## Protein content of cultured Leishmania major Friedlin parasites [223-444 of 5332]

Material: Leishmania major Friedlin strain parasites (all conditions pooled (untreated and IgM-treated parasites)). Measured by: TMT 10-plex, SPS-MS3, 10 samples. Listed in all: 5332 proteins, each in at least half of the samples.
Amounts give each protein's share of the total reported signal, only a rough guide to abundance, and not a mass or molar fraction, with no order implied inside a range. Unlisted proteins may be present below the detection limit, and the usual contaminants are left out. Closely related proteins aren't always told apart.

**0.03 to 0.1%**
* LmjF.01.0770 Probable eukaryotic initiation factor 4A
* LmjF.02.0450 voltage-dependent anion-selective channel, putative
* LmjF.03.0160 ATP-binding cassette protein subfamily F, member 1, putative
* LmjF.04.0010 calcium-translocating P-type ATPase
* LmjF.04.0460 adenylosuccinate lyase, putative
* LmjF.04.0760 nascent polypeptide associated complex subunit- like protein, copy 2
* LmjF.05.0140 nucleolar RNA helicase II, putative
* LmjF.05.0350 trypanothione reductase
* LmjF.05.0960 metallo-peptidase, Clan M-, Family M49
* LmjF.06.0120 cyclophilin 2
* LmjF.06.0260 5-3 exoribonuclease A, putative
* LmjF.07.0310 paraflagellar rod protein, putative
* LmjF.07.0340 ATP-dependent RNA helicase DBP2B, putative
* LmjF.07.0640 eukaryotic translation initiation factor 3 subunit h
* LmjF.07.0870 splicing factor ptsr1-like protein
* LmjF.07.1050 cation-transporting ATPase, putative
* LmjF.08.0550 eukaryotic translation initiation factor 2 beta subunit, putative
* LmjF.08.1060 cathepsin L-like protease
* LmjF.08.1100 hypothetical protein, conserved
* LmjF.09.0770 oligopeptidase b
* LmjF.09.1070 eukaryotic translation initiation factor 2 subunit, putative
* LmjF.09.1320 paraflagellar rod component, putative
* LmjF.10.0210 nucleolar protein 56, putative
* LmjF.11.0210 acidocalcisomal pyrophosphatase
* LmjF.11.0350 14-3-3 protein 2, putative
* LmjF.11.0590 3-methylcrotonoyl-CoA carboxylase beta subunit, putative
* LmjF.11.0820 hypothetical protein, conserved
* LmjF.11.1170 eukaryotic release factor 3, putative
* LmjF.12.0060 ribonuclease mar1
* LmjF.12.0210 proteasome regulatory ATPase subunittcc1l8.3, putative
* LmjF.12.0250 cysteinyl-tRNA synthetase, putative
* LmjF.12.0760 surface antigen protein 2, putative
* LmjF.12.0850 surface antigen protein 2, putative
* LmjF.13.0500 ATP-dependent RNA helicase, putative
* LmjF.13.0870 mitochondrial processing peptidase alpha subunit, putative
* LmjF.13.1090 proteasome regulatory ATPase subunit 2, putative
* LmjF.13.1360 hypothetical protein, conserved
* LmjF.14.0660 fatty acid elongase, putative
* LmjF.14.1220 hypothetical protein, conserved
* LmjF.14.1360 inositol-3-phosphate synthase
* LmjF.14.1440 cytoskeleton associated protein, putative
* LmjF.15.0230 lysyl-tRNA synthetase, putative
* LmjF.15.0280 ribonucleoprotein p18, mitochondrial precursor, putative
* LmjF.15.0540 hypothetical protein, conserved
* LmjF.15.1190 cyclic nucleotide-binding domain containing protein, putative
* LmjF.15.1480 cAMP specific phosphodiesterase, putative
* LmjF.16.0520 hypothetical protein, conserved
* LmjF.16.0540 aspartate carbamoyltransferase, putative
* LmjF.16.0760 transaldolase, putative
* LmjF.16.1130 tyrosyl or methionyl-tRNA synthetase-like protein
* LmjF.17.0725 GMP reductase
* LmjF.17.0735 ysine decarboxylase-like protein
* LmjF.17.0870 META domain containing protein
* LmjF.17.0980 Mak10 subunit, NatC N(alpha)-terminal acetyltransferase, putative
* LmjF.17.1250 RNA cytidine acetyltransferase
* LmjF.18.0020 mevalonate-diphosphate decarboxylase, putative
* LmjF.18.0150 serine/threonine protein phosphatase type 5, putative
* LmjF.18.0740 Elongation factor Tu, mitochondrial, putative
* LmjF.18.0820 hypothetical protein, conserved
* LmjF.18.1320 hypothetical protein, conserved
* LmjF.19.0550 metallo- peptidase, Clan MG, Family M24
* LmjF.19.1040 phenylalanyl-tRNA synthetase, putative
* LmjF.19.1560 inosine-5-monophosphate dehydrogenase
* LmjF.20.0240 transmembrane protein, putative
* LmjF.20.0560 cytidine triphosphate synthase, putative
* LmjF.20.1400 paralyzed flagella protein 16
* LmjF.21.0240 hexokinase, putative
* LmjF.21.0340 mitochondrial processing peptidase alpha subunit, putative
* LmjF.21.0540 Lupus La protein homolog, putative
* LmjF.21.0640 phosphoglucomutase, putative
* LmjF.21.1250 adenylate kinase, putative
* LmjF.21.1550 40S ribosomal protein S11, putative
* LmjF.21.1555 hypothetical protein, conserved
* LmjF.21.1760 centromere/microtubule binding protein cbf5, putative
* LmjF.21.1770 ATP synthase F1 subunit gamma protein, putative
* LmjF.22.0470 Putative tRNA binding domain containing protein, putative
* LmjF.22.0570 proteasome regulatory ATPase subunit 1, putative
* LmjF.22.0620 proteasome regulatory ATPase subunit 5, putative
* LmjF.22.0770 NADH-cytochrome b5 reductase, putative
* LmjF.22.1460 i/6 autoantigen-like protein
* LmjF.23.0050 cyclophilin 11, putative
* LmjF.23.0080 hypothetical protein, conserved
* LmjF.23.0200 endoribonuclease L-PSP (pb5), putative
* LmjF.23.0550 ubiquitin-activating enzyme E1, putative
* LmjF.23.0640 hypothetical protein, conserved
* LmjF.23.0710 acetyl-CoA synthetase, putative
* LmjF.23.1070 hydrophilic acylated surface protein b
* LmjF.24.0770 malic enzyme, putative
* LmjF.24.0850 triosephosphate isomerase
* LmjF.24.1560 hypothetical protein, conserved
* LmjF.24.1630 Succinate dehydrogenase
* LmjF.24.1770 inhibitor of cysteine peptidase
* LmjF.24.1840 lysophospholipase, putative
* LmjF.25.0080 poly(A)-binding protein 3
* LmjF.25.0120 electron transfer flavoprotein, putative
* LmjF.25.0200 Putative intraflagellar transport protein F6
* LmjF.25.0500 RNA-binding protein UBP2, putative
* LmjF.25.0750 protein phosphatase 2C, putative
* LmjF.25.1060 hypothetical protein, conserved
* LmjF.25.1620 hypothetical protein, conserved
* LmjF.25.1770 enoyl-CoA reductase, putative
* LmjF.25.2020 hypothetical protein, conserved
* LmjF.25.2340 AGC essential kinase 1
* LmjF.26.0660 protein disulfide isomerase, putative
* LmjF.26.1240 heat shock protein 70-related protein
* LmjF.26.1550 trifunctional enzyme alpha subunit, mitochondrial precursor-like protein
* LmjF.26.1570 thimet oligopeptidase, putative
* LmjF.26.1950 microtubule-associated protein, putative
* LmjF.26.2380 Fibronectin type III domain containing protein, putative
* LmjF.26.2550 hypothetical protein, conserved
* LmjF.27.0190 proteasome alpha 7 subunit, putative
* LmjF.27.0490 calpain-like cysteine peptidase, putative
* LmjF.27.0930 isovaleryl-coA dehydrogenase, putative
* LmjF.27.1060 cysteine desulfurase, putative
* LmjF.27.1130 intraflagellar transport protein 88, putative
* LmjF.27.1390 60S acidic ribosomal protein P0, putative
* LmjF.27.1750 Cytoplasmic dynein 2 heavy chain (DYNC2H1), putative
* LmjF.27.2100 RNA-binding protein, putative
* LmjF.27.2330 GTP binding protein, putative
* LmjF.27.2590 dynein heavy chain, putative
* LmjF.27.2630 ATP-dependent Clp protease subunit, heat shock protein 78 (HSP78), putative
* LmjF.28.0610 dynein heavy chain, putative
* LmjF.28.0960 40S ribosomal protein S14
* LmjF.28.1990 hypothetical protein, conserved
* LmjF.28.2170 Mitochondrial import receptor subunit ATOM69, putative
* LmjF.28.2310 Eukaryotic translation initiation factor 3 subunit E
* LmjF.28.2420 2-oxoglutarate dehydrogenase, E2 component, dihydrolipoamide succinyltransferase, putative
* LmjF.28.2510 acyl-CoA dehydrogenase, putative
* LmjF.28.2620 Coatomer subunit gamma
* LmjF.28.2750 receptor for activated C kinase 1
* LmjF.28.3030 Nucleoporin NUP149
* LmjF.29.0120 proteasome regulatory non-ATPase subunit, putative
* LmjF.29.0510 ADF/Cofilin
* LmjF.29.0620 ATP-binding cassette protein subfamily A, member 10, putative
* LmjF.29.0760 heat shock protein 90, putative
* LmjF.29.0850 High mobility group protein TDP1
* LmjF.29.1310 carnitine/choline acetyltransferase, putative
* LmjF.29.1960 Fumarate hydratase class I, cytosolic
* LmjF.29.2470 60S ribosomal protein L13, putative
* LmjF.29.2570 Serine/threonine-protein kinase NEK7, putative
* LmjF.29.2760 Putative intraflagellar transport protein C3
* LmjF.30.0120 alkyldihydroxyacetonephosphate synthase
* LmjF.30.0460 aspartyl-tRNA synthetase, putative
* LmjF.30.0750 4-methyl-5(beta-hydroxyethyl)-thiazole monophosphate synthesis protein, putative
* LmjF.30.0880 adenosine kinase, putative
* LmjF.30.1810 Zeta toxin, putative
* LmjF.30.2580 reticulon domain protein, 22 kDa potentially aggravating protein (paple22)
* LmjF.30.2600 formate--tetrahydrofolate ligase
* LmjF.30.2740 small glutamine-rich tetratricopeptide repeat protein, putative
* LmjF.30.2900 aldehyde dehydrogenase, putative
* LmjF.30.3040 eukaryotic translation initiation factor 3 subunit d
* LmjF.30.3310 MORN repeat-containing protein 1
* LmjF.30.3380 PAS-domain containing phosphoglycerate kinase, putative
* LmjF.31.0010 5-methyltetrahydropteroyltriglutamate-homocysteine S-methyltransferase
* LmjF.31.0190 nucleolar protein, putative
* LmjF.31.0440 cytoskeleton-associated protein CAP5.5, putative
* LmjF.31.1050 hypothetical protein, unknown function
* LmjF.31.1210 Protein of unknown function (DUF3638)/Protein of unknown function (DUF3645)/Zn-finger in Ran binding protein and others, puta
* LmjF.31.1640 thiolase protein-like protein
* LmjF.31.1750 nucleosome assembly protein-like protein
* LmjF.31.2020 succinyl-diaminopimelate desuccinylase-like protein
* LmjF.31.2610 RNA polymerase ii largest subunit
* LmjF.31.3090 metallo-peptidase, Clan ME, Family M16
* LmjF.32.0350 hypothetical protein, conserved
* LmjF.32.0360 hypothetical protein, conserved
* LmjF.32.0840 hypothetical protein, conserved
* LmjF.32.0870 phenylalanyl-tRNA synthetase alpha chain, putative
* LmjF.32.1000 chaperonin containing t-complex protein, putative
* LmjF.32.1500 Metalloprotease M41 FtsH, putative
* LmjF.32.1910 hypothetical protein, conserved
* LmjF.32.2180 eukaryotic translation initiation factor 3 subunit k
* LmjF.32.2950 nucleoside diphosphate kinase b
* LmjF.32.3010 leucine-rich repeat protein, putative
* LmjF.33.0830 2,4-dienoyl-CoA reductase
* LmjF.33.1070 hypothetical protein, unknown function
* LmjF.33.1150 pumilio protein 6, putative
* LmjF.33.2340 succinyl-coA:3-ketoacid-coenzyme A transferase, mitochondrial precursor, putative
* LmjF.34.0010 short chain dehydrogenase, putative
* LmjF.34.0080 glucose-6-phosphate 1-dehydrogenase, putative
* LmjF.34.2610 ruvB-like DNA helicase, putative
* LmjF.34.2700 eukaryotic translation initiation factor 3 subunit g
* LmjF.34.2820 regulatory subunit of protein kinase a-like protein
* LmjF.34.3500 ruvb-like 1 DNA helicase, putative
* LmjF.34.4160 Cytoplasmic dynein 2 heavy chain (DYNC2H1), putative
* LmjF.34.4310 coatomer alpha subunit, putative
* LmjF.34.4600 1,2-Dihydroxy-3-keto-5-methylthiopentene dioxygenase, putative
* LmjF.34.4620 cyclic nucleotide-binding domain containing protein, putative
* LmjF.35.0050 2-oxoisovalerate dehydrogenase beta subunit, mitochondrial precursor, putative
* LmjF.35.0070 prohibitin, putative
* LmjF.35.0600 60S ribosomal protein L18a, putative
* LmjF.35.0820 aspartate aminotransferase, putative
* LmjF.35.1010 casein kinase, putative
* LmjF.35.1540 rieske iron-sulfur protein, mitochondrial precursor, putative
* LmjF.35.1670 60S ribosomal protein L26, putative
* LmjF.35.1910 ribosomal protein L15, putative
* LmjF.35.2220 kinetoplastid membrane protein-11
* LmjF.35.2350 aminopeptidase P, putative
* LmjF.35.2740 galactokinase-like protein
* LmjF.35.3060 ubiquitin-activating enzyme E1, putative
* LmjF.35.3720 hypothetical protein, conserved
* LmjF.35.4420 mitochondrial phosphate transporter, putative
* LmjF.35.4880 TPR repeat, putative
* LmjF.35.5040 polyadenylate-binding protein 1
* LmjF.36.0740 zinc finger protein family member, putative
* LmjF.36.0940 40S ribosomal protein S18, putative
* LmjF.36.0950 dynein heavy chain, putative
* LmjF.36.1600 proteasome subunit alpha type-1, putative
* LmjF.36.1960 phosphomannomutase, putative
* LmjF.36.2030 chaperonin HSP60, mitochondrial precursor
* LmjF.36.2250 developmentally regulated GTP-binding protein 1, putative
* LmjF.36.2380 sterol 24-c-methyltransferase, putative
* LmjF.36.3210 14-3-3 protein 1, putative
* LmjF.36.3470 2-oxoglutarate dehydrogenase E1 component, putative
* LmjF.36.3840 glycyl tRNA synthetase, putative
* LmjF.36.4360 Regulatory particle triple-A ATPase subunit 6
* LmjF.36.4460 hypothetical protein, conserved
* LmjF.36.5340 hypothetical protein, conserved
* LmjF.36.5360 ubiquinone biosynthesis methyltransferase, putative
* LmjF.36.5820 mkiaa0324 protein-like protein
* LmjF.36.5850 flagellum targeting protein kharon1, putative
* LmjF.36.5870 paraflagellar rod component, putative
* LmjF.36.6270 chaperone protein DnaJ, putative